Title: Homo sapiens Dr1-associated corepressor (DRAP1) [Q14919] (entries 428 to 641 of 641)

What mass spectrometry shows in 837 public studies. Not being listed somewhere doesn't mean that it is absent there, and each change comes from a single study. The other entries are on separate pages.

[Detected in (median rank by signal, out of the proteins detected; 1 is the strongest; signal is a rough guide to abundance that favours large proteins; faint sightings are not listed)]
HPAF-II cells — no. 2800 of 4900 (1 study)
OMM2.5 cells — no. 2300 of 3400 (1 study)
HEK293T cells (Homo sapiens with Severe acute respiratory syndrome coronavirus 2) — no. 2900 of 5200 (1 study)
astrocytes (Homo sapiens with Severe acute respiratory syndrome coronavirus 2) — no. 3000 of 5600 (1 study)
AC16 cells (Homo sapiens with Severe acute respiratory syndrome coronavirus 2) — no. 2700 of 4400 (1 study)
SW48 cells — no. 2400 of 3400 (1 study)
endometrium — no. 2600 of 4000 (1 study)
transplanted colon organoids — no. 2800 of 4700 (1 study)
pluripotent stem cells — no. 3100 of 5600 (1 study)
teratoma — no. 2400 of 3400 (1 study)
dermal lymphatic endothelial cells — no. 2800 of 4600 (1 study)
pericytes (Homo sapiens with Severe acute respiratory syndrome coronavirus 2) — no. 3300 of 6500 (1 study)
iPSC-derived astrocytes — no. 3400 of 6800 (4 studies, 2500 to 4400)
microglia — no. 3500 of 7200 (1 study)
skin tumor — no. 3300 of 6500 (1 study)
cortical organoids — no. 2700 of 4100 (2 studies, 2100 to 3200)
OVCAR-3 cells — no. 3800 of 8700 (2 studies, 2800 to 4900)
SW1463 cells — no. 3800 of 8600 (1 study)
A549-ACE2 cells (Homo sapiens with Severe acute respiratory syndrome coronavirus 2) — no. 2900 of 5000 (2 studies, 2500 to 3300)
T2 cells — no. 2900 of 4700 (1 study)
1BR3-hTERT cells — no. 3600 of 7400 (1 study)
RCC4 cells — no. 3300 of 6300 (1 study)
RH36 cells — no. 2700 of 4300 (1 study)
H4 cells — no. 3000 of 5100 (1 study)
U-87 MG cells — no. 3700 of 7900 (2 studies, 3300 to 4200)
CD34+ bone marrow cells — no. 2700 of 4100 (1 study)
iPSC-derived myoblasts — no. 3200 of 5700 (1 study)
differentiated neural progenitor cells — no. 3300 of 5900 (1 study)
LS1034 cells — no. 3800 of 7900 (1 study)
heart — no. 2800 of 4200 (1 study)
lung tumor — no. 3500 of 6800 (2 studies, 2800 to 4300)
WM239A cells — no. 3600 of 7200 (1 study)
colorectal tumor — no. 4300 of 10000 (1 study)
BT-20 cells — no. 3900 of 8100 (1 study)
hESC-derived organoids — no. 3700 of 7200 (1 study)
SK-MEL-239 cells — no. 3000 of 4700 (1 study)
LS174T cells — no. 3300 of 6000 (1 study)
Caco-2 cells (Homo sapiens with Severe acute respiratory syndrome coronavirus 2) — no. 3100 of 5200 (3 studies, 2400 to 5100)
U937 cells — no. 3300 of 5800 (5 studies, 2400 to 3500)
liver — no. 3000 of 4600 (3 studies, 2500 to 4800)
iPSC-derived neural cells — no. 4000 of 8300 (1 study)
SU.86.86 cells — no. 3900 of 7900 (1 study)
NCI-H929 cells — no. 4100 of 8500 (1 study)
HFFF2 cells — no. 3600 of 6700 (1 study)
HMC3 cells — no. 4000 of 8100 (2 studies, 2600 to 5400)
bile duct — no. 3000 of 4600 (1 study)
brain microvascular endothelial cells — no. 3100 of 4900 (3 studies, 2400 to 3300)
HFFF2 cells (Homo sapiens with Human betaherpesvirus 5) — no. 3700 of 6800 (1 study)
astrocytes — no. 3300 of 5600 (1 study)
A673 cells — no. 3400 of 5900 (2 studies, 2500 to 4400)
tonsil — no. 3200 of 5000 (1 study)
cancer cell lines — no. 3800 of 6900 (2 studies, 3500 to 4000)
intestinal organoid monolayers (Homo sapiens with microbial community) — no. 3600 of 6300 (1 study)
acute myeloid leukemia cells — no. 3000 of 4300 (1 study)
293T cells — no. 3300 of 5400 (2 studies, 2000 to 4700)
Hep3B2.1-7 cells — no. 3700 of 6600 (1 study)
pericytes — no. 3700 of 6500 (1 study)
granulosa cells — no. 3100 of 4600 (1 study)
colon organoids — no. 4000 of 7500 (1 study)
A549-ACE2 cells (Homo sapiens with Severe acute respiratory syndrome-related coronavirus) — no. 3200 of 4800 (1 study)
SNU-423 cells — no. 3800 of 6600 (1 study)
OECM-1 cells — no. 3900 of 6700 (1 study)
pleura — no. 3500 of 5500 (1 study)
breast tumor — no. 3300 of 4900 (1 study)
glioma stem cells — no. 4400 of 8500 (2 studies, 3500 to 5200)
HFF-1 cells (Homo sapiens with Human betaherpesvirus 5) — no. 3400 of 5100 (1 study)
CD4+CCR6+ T cells — no. 3400 of 5000 (1 study)
ovarian clear cell carcinoma cells — no. 3800 of 6100 (1 study)
TT cells — no. 4300 of 8100 (1 study)
MEL202 R625G-DEG cells — no. 4300 of 7900 (1 study)
A549-hACE2 cells (Homo sapiens with Severe acute respiratory syndrome coronavirus 2) — no. 4000 of 6700 (1 study)
SW1990 cells — no. 4100 of 7000 (1 study)
thoracic aorta — no. 4000 of 6800 (1 study)
A549-hACE2 cells — no. 4000 of 6700 (1 study)
skull — no. 3500 of 5100 (1 study)
interventricular septum — no. 3600 of 5400 (1 study)
exocrine pancreas parenchyma — no. 3800 of 5900 (1 study)
aortic smooth muscle cells — no. 3600 of 5300 (1 study)
KYSE-270 cells — no. 4500 of 8300 (1 study)
HPAC cells — no. 3900 of 6100 (1 study)
pancreatic stroma — no. 3700 of 5300 (1 study)
KM12L4a cells — no. 3800 of 5600 (1 study)
retinal pigment epithelium — no. 4300 of 7100 (1 study)
colon cancer cells — no. 4000 of 6100 (1 study)
LNCaP AI cells — no. 4200 of 6700 (1 study)
A-498 cells — no. 4400 of 7400 (1 study)
Huh7 cells (Homo sapiens with SARS coronavirus) — no. 4100 of 6500 (1 study)
iPSC-derived astrocytes (Homo sapiens with JC polyomavirus) — no. 4500 of 7600 (1 study)
articular chondrocytes — no. 4400 of 7200 (1 study)
pelvis — no. 3800 of 5400 (1 study)
fibroblasts (Homo sapiens with Human betaherpesvirus 5) — no. 4300 of 6900 (1 study)
cervical squamous cell carcinoma cells — no. 4100 of 6300 (1 study)
GP2d cells — no. 4100 of 6200 (1 study)
U1 cells (Homo sapiens with Human immunodeficiency virus 1) — no. 4200 of 6400 (1 study)
THP-1 macrophages (Homo sapiens with Vaccinia virus) — no. 4500 of 7200 (1 study)
proximal tubular epithelial cells — no. 4200 of 6400 (1 study)
293T cells (Homo sapiens with Severe acute respiratory syndrome coronavirus 2) — no. 4600 of 7600 (1 study)
cultured breast cell line — no. 4500 of 6900 (1 study)
NCI-H1568 cells — no. 4600 of 7200 (1 study)
kidney cortex — no. 4300 of 6200 (1 study)
kidney tubulointerstitium — no. 4600 of 6800 (1 study)
OV231 cells — no. 4800 of 7200 (1 study)
fibroblasts (Homo sapiens with human cytomegalovirus) — no. 4600 of 6600 (1 study)
pancreatic neuroendocrine neoplasm — no. 4800 of 7000 (1 study)
Caco-2 cells — no. 5100 of 7400 (1 study)
D283 Med cells — no. 5800 of 9600 (1 study)

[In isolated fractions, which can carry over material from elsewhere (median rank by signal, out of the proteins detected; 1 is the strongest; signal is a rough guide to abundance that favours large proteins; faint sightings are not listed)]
HEK293F cells, cytosol — no. 720 of 2900 (1 study)
RPE1 cells, DNA-protein cross-links — no. 640 of 2200 (1 study)
BEAS-2B cells, nucleus — no. 900 of 3600 (1 study)
BLaER1 cells, chromatin — no. 1100 of 4800 (1 study)
fibroblasts, cytosol — no. 1300 of 6100 (1 study)
fibroblasts, cytosol (Homo sapiens with Murine respirovirus) — no. 1400 of 5900 (1 study)
foreskin fibroblasts, cytoplasm — no. 1500 of 5900 (1 study)

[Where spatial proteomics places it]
cytosol (UniProt gives nucleus) — U2OS cells, SGBS preadipocytes, A549 cells
nucleus — NCI-H1568 cells, NCI-H1975 cells, NCI-H2009 cells, U2OS cells

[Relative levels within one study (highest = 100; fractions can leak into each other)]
HCC1937 cells 100, BT-549 cells 87, HCC70 cells 76, HCC1954 cells 73, down to MCF7 cells 55
HCC38 cells 100, SUM149PT cells 79, MDA-MB-157 cells 76, HCC1143 cells 72, down to MCF7 cells 54
Kupffer cells 100, liver sinusoidal endothelial cells 59, hepatic stellate cells 47, hepatocytes 4
KG-1a cells 100, SET-2 cells 96, UT-7 cells 91, KG-1 cells 75, down to U-937 cells 26
RPMI-7951 cells 100, A375 cells 68, SK-MEL-1 cells 57, SK-MEL-3 cells 47, down to SH-4 cells 39
COR-L24 cells 100, SU.86.86 cells 76, TT cells 54, KYSE-270 cells 46
vertebra 100, pelvis 55, skull 49
SNU-387 cells 100, PH5CH hepatocytes 85, HLE cells 75, HLF cells 66, down to HuH-6 cells 32
A431 cells 100, LPS141 cells 55, BLM cells 47, Jurkat cells 46, down to MCF7 cells 20
MIA PaCa-2 cells 100, Panc 10.05 cells 83, HPAC cells 38, SW1990 cells 36, down to PANC-1 cells 23
PH5CH-LTm cells 100, PH5CM-LTb1 cells 97, SNU-387 cells 74, PH5CH cells 64, down to Huh-6 cells 24
ES-2 cells 100, OVSAHO cells 72, JHOC-5 cells 71, KURAMOCHI cells 52, down to IGROV1 cells 34
fractions of neural stem cells: nucleus 100, whole 56, cytosol 41

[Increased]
gemcitabine (20 nM, 24 h) vs untreated [human A375 melanoma cells]: 1.8x (n=3)
NS1 G184R vs NS1 G184 virus (dsRNA-binding mutant, F103/M106 background) [human A549 cells]: 1.7x (n=6)
adrenocortical tumour vs normal adrenal tissue [adrenal gland tissue from children]: 1.5x (n=32)
HIV-1 and SARS-CoV-2 co-infection vs mock [primary human brain astrocytes cultured from healthy cortical tissue]: 1.5x (n=3)
chronic granulomatous disease vs healthy [purified blood neutrophil granulocytes from humans]: 1.8x (n=5)
SARS-CoV-2 infection (24 h) vs mock [human Calu-3 cells]: 1.4x (n=3)
development group (neonates and infants) vs children and adults [brain microvessels isolated from post-mortem human cortex]: 1.7x (n=10)
day 43 vs day 0 of differentiation [human cerebral organoids derived from stem cells]: 1.4x (n=4)
day 70 vs day 0 of differentiation [human cerebral organoids derived from stem cells]: 1.5x (n=4)
day 120 vs day 0 of differentiation [human cerebral organoids derived from stem cells]: 1.5x (n=4)
5 µM FRB44 vs untreated [patient-derived GNS166 glioma stem cells cultured as adherent neural stem cell cultures]: 1.6x (n=4)
hypoxia (1% O2, 1 week) vs normoxia (21% O2) [human HEK293 wild-type cells]: 1.5x (n=3)
day 1 vs day 0 of neuronal differentiation [H9 human embryonic stem cells differentiating into induced neurons by NGN2 induction]: 1.4x (n=2)
day 2 vs day 0 of neuronal differentiation [H9 human embryonic stem cells differentiating into induced neurons by NGN2 induction]: 1.7x (n=2)
day 4 vs day 0 of neuronal differentiation [H9 human embryonic stem cells differentiating into induced neurons by NGN2 induction]: 2.1x (n=2)
day 6 vs day 0 of neuronal differentiation [H9 human embryonic stem cells differentiating into induced neurons by NGN2 induction]: 2.1x (n=2); this study has 3 more such comparisons
iPSC 201B7 vs parental dermal fibroblasts [human induced pluripotent stem cells 201B7 vs human dermal fibroblasts HDF1388 in culture]: 2.9x (n=3)
chronic BRAF-inhibitor resistant vs parental, both DMSO-treated [human K029A melanoma cells]: 2.4x (n=3)
PMA vs untreated, in SNORD127-inactivated cells [human K562 cells with SNORD127 gene inactivated]: 1.7x (n=3)
heat shock (1 h recovery) vs mock shock [NP-40-soluble proteins of human K562 cells]: 1.4x (n=3)
imatinib-resistant ImR vs parental K562, both drug-free [human K562 chronic myeloid leukemia cells and their imatinib-resistant derivative ImR]: 1.4x (n=4)
hypoxia (1% O2, 48 h) then 5-day normoxic recovery vs normoxia at day 25 [iPSC-derived kidney organoids at day 25 of differentiation]: 1.7x (n=4)
hepatocellular carcinoma tumor vs adjacent non-tumor tissue [liver tissue from patients with hepatocellular carcinoma]: 1.9x (n=124)
lymphocyte-rich hepatocellular carcinoma vs adjacent normal tissue [formalin-fixed paraffin-embedded liver tissue from patients with hepatocellular carcinoma]: 2.1x (n=13)
5 uM brequinar (7 days) vs DMSO [human PaTu-8902 pancreatic cancer cells]: 2.2x (n=3)
synovial sarcoma vs undifferentiated pleomorphic sarcoma [formalin-fixed paraffin-embedded soft tissue sarcoma tumours from patients]: 1.7x (n=8)
postoperative leakage vs no leakage, day 3 after surgery [postoperative abdominal drain fluid from patients after pancreatic surgery]: 3.3x (n=14)

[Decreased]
6 Gy irradiation (48 h) vs untreated, in PBRM1 knockout cells [human 1BR3-hTERT immortalized fibroblasts]: 1.5x (n=2)
PTGES3 CRISPRi knockdown vs control sgRNA [human 22Rv1 prostate cancer cells expressing CRISPRi]: 1.6x (n=3)
EBV infection (4 days) vs uninfected [primary B cells isolated from human peripheral blood and cultured]: 1.6x (n=3)
EBV infection (7 days) vs uninfected [primary B cells isolated from human peripheral blood and cultured]: 1.6x (n=3)
EBV infection (14 days) vs uninfected [primary B cells isolated from human peripheral blood and cultured]: 1.7x (n=3)
EBV infection (28 days) vs uninfected [primary B cells isolated from human peripheral blood and cultured]: 1.7x (n=3)
1% O2 vs 20% O2 for 7 days [primary human coronary artery endothelial cells cultured for 7 days]: 1.6x (n=5)
10 uM niclosamide vs DMSO [human foreskin fibroblasts (HFF)]: 2.2x (n=3, technical repeats)
HSV-1 infection 72 h vs 0 h [human gingival fibroblasts cultured in vitro]: 1.7x (n=3)
gefitinib-resistant HCC827/GR vs parental HCC827 [human HCC827 lung adenocarcinoma cells]: 2.3x (n=3)
miR-940 overexpression vs control pre-miR transfection [human HT-1080 fibrosarcoma cells]: 1.6x (n=4)
ionizing radiation-induced senescence vs proliferating cells [human hTERT RPE-1 retinal pigment epithelial cells]: 2.1x (n=4)
serum starvation (0.01% FBS, 1 day) vs complete medium [proliferative early-passage human IMR90 lung fibroblasts]: 1.6x (n=3)
day 60 vs day 5 of maturation, wild type [human iPSC-derived cardiomyocytes]: 7.6x (n=3)
passage 0 vs day 17 of differentiation [human induced pluripotent stem cells differentiated into keratinocytes in culture]: 1.8x (n=5)
day 5 vs day 0 of doxycycline-induced NGN3 differentiation [human NGN3-inducible iPSC-derived neurons (NGN3m line) differentiated in culture]: 1.7x (n=3)
day 5 vs day 3 of doxycycline-induced NGN3 differentiation [human NGN3-inducible iPSC-derived neurons (NGN3m line) differentiated in culture]: 2.3x (n=3)
day 7 of differentiation vs day 0 iPSCs [human Ff-I01 iPSCs differentiated into hepatocyte-like cells in 2D culture]: 1.7x (n=3)
day 9 of differentiation vs day 0 iPSCs [human Ff-I01 iPSCs differentiated into hepatocyte-like cells in 2D culture]: 2x (n=3)
day 11 of differentiation vs day 0 iPSCs [human Ff-I01 iPSCs differentiated into hepatocyte-like cells in 2D culture]: 2.2x (n=3)
day 13 of differentiation vs day 0 iPSCs [human Ff-I01 iPSCs differentiated into hepatocyte-like cells in 2D culture]: 2.8x (n=3); this study has 2 more such comparisons
apical-out suspension culture vs Matrigel culture, both in differentiation medium for 6 days [human jejunal enteroids derived from adult stem cells]: 1.6x (n=4)
RNF19B activation vs non-targeting control, both after CTL019 CAR-T cells [human JeKo-1 mantle cell lymphoma cells with CRISPR activation]: 1.6x (n=3)
LNCaP prostate cancer cells vs benign RWPE-1 cells, both in MEM [human LNCaP prostate cancer cells vs human RWPE-1 benign prostate epithelial cells]: 1.5x (n=3)
M1 macrophages vs monocytes [monocyte-derived myeloid cells from healthy human blood donors vs monocytes from healthy human blood donors]: 3.5x (n=3)
M2 macrophages vs monocytes [monocyte-derived myeloid cells from healthy human blood donors vs monocytes from healthy human blood donors]: 3.6x (n=3)
cisplatin-resistant vs cisplatin-sensitive [human MDA-MB-231 triple-negative breast cancer cells]: 2.2x (n=3)
cisplatin-resistant vs cisplatin-sensitive [human MDA-MB-231 triple-negative breast cancer cells]: 2.3x (n=3)
palbociclib (7 days) vs DMSO, in serum-containing medium [human MDA-MB-231 breast cancer cells]: 1.7x (n=2)
palbociclib (7 days) vs DMSO, serum-free medium for the last 24 h [human MDA-MB-231 breast cancer cells]: 1.5x (n=3)
day 2 vs day 0 of adipogenic induction, no inhibitor [human mesenchymal stem cells during induced adipogenic differentiation]: 2.3x (n=3)
palbociclib (24 h) vs DMSO [human MM.1S multiple myeloma cells]: 1.5x (n=2)
YKL-06-102 (24 h) vs DMSO [human MM.1S multiple myeloma cells]: 1.7x (n=2)
day 120 vs day 40 in hSYN1::dTomato+ neurons [hSYN1::dTomato-positive cells FACS-sorted from telencephalic organoids grown from human H9 dual reporter stem cells]: 1.4x (n=3)
BCL2 inhibitor (72 h) vs DMSO [human high-grade serous ovarian cancer cells]: 1.5x (n=3)
day 8 vs day 0 of neuronal induction, 3D culture [human ReNcell neural stem cells differentiated into neurons]: 1.8x (n=2)
day 18 vs day 0 of neuronal induction, 3D culture [human ReNcell neural stem cells differentiated into neurons]: 2.7x (n=2)
retinoic acid in 10% FBS for 6 days vs undifferentiated [human SH-SY5Y neuroblastoma cells]: 1.9x (n=3)
differentiation for 10 days vs undifferentiated, wild type [human SH-SY5Y neuroblastoma cells]: 1.7x (n=3)
2 days after wounding vs 1 day after wounding [full-thickness skin biopsies from leg wounds of healthy older adults]: 3.4x (n=14)
7 days after wounding vs 1 day after wounding [full-thickness skin biopsies from leg wounds of healthy older adults]: 3.1x (n=14)
chronic vs acute stimulation at day 8 [in vitro stimulated primary human T cells]: 1.5x (n=3)

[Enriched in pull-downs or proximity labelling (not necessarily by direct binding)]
EYA4-APEX vs cytosolic APEX [APEX proximity-labelling streptavidin pull-downs from human HEK293 cells expressing mu-opioid receptor]: 8.3x (n=3)
nucleosome pull-down vs empty beads [streptavidin-bead pull-downs from human HEK293T cell lysate]: 14x (n=3)
chromatosome (unmodified H1.2) pull-down vs empty beads [streptavidin-bead pull-downs from human HEK293T cell lysate]: 8.7x (n=3)
UVC-irradiated EdU-labelled vs UVC-irradiated unlabelled [anti-EdU/streptavidin pull-downs of repaired chromatin from hTert-immortalised human skin fibroblasts]: 2.6x (n=3)
double-stranded ISD vs single-stranded ISD DNA [nucleic acid affinity pull-downs from lysates of human THP-1 cells]: 25x (n=3)

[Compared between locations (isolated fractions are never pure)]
cultured fibroblasts vs cultured keratinocytes [Homo sapiens]: 5x higher (n=5)
fibroblasts vs iPSCs [Homo sapiens]: 1.4x higher (n=3)
nuclear vs cytoplasmic fraction, mock-infected [Homo sapiens foreskin fibroblasts]: 2.1x lower (n=3)
hepatic stellate cells vs hepatocytes [Homo sapiens]: 13x higher (n=3)
HepG2 cells vs PH5CH hepatocytes [Homo sapiens]: 2.6x lower (n=3)
HT-29 cells vs iPSCs [Homo sapiens]: 1.6x higher (n=3)
CD44-negative GLAST-negative oligodendrocyte-like cells vs CD44-positive GLAST-positive astrocyte-like cells [sorted cells of the IDH1-mutant astrocytoma-derived line LGG275 after growth factor withdrawal]: 1.8x higher (n=3)
liver sinusoidal endothelial cells vs hepatocytes [Homo sapiens]: 16x higher (n=3)
nucleus vs whole cell input [human neural stem cells]: 1.8x higher (n=4)
nucleus vs cytosol [human neural stem cells]: 2.5x higher (n=4)
SCC-25 cells vs HSC-6 cells [Homo sapiens]: 9.2x higher (n=3)
skull vs vertebra [Homo sapiens]: 1.9x lower (n=15)